**SMC5 – Structural maintenance of chromosomes protein 5, Saccharomyces cerevisiae**

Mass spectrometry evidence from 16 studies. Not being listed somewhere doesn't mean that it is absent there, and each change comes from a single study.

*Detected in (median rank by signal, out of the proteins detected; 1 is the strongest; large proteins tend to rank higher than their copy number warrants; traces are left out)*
* cultured cells [no. 1800 of 3800 (10 studies, middle half 1400 to 2400)]

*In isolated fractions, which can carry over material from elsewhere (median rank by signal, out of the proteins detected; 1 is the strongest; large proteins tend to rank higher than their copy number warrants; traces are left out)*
* cultured cells, chromatin [no. 740 of 4300 (2 studies, 470 to 1000)]
* cultured cells, nucleus [no. 780 of 3400 (1 study)]

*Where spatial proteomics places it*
* nucleus [yeast cells]

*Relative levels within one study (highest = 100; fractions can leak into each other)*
* fractions of cultured cells: crude membranes 100, ER membranes, Rtn1 immunoisolation 90, carbonate-washed membranes 56, whole 52

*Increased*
* 8 mM DTT (2 h) vs untreated, in whole-cell homogenate of Saccharomyces cerevisiae (strain SSY122) cells grown in SCD medium: quantified only in DTT (n=3)

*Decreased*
* desiccated and rehydrated soluble fraction vs total lysate, in clarified lysate of Saccharomyces cerevisiae BY4742 cells from log-phase culture: 1.5x (n=3)

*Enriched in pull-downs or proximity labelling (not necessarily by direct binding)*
* FLAG-tagged Jlp2 pull-down vs HA-tagged Jlp2 control, in anti-FLAG pull-downs from Saccharomyces cerevisiae cells: 8.7x (n=4)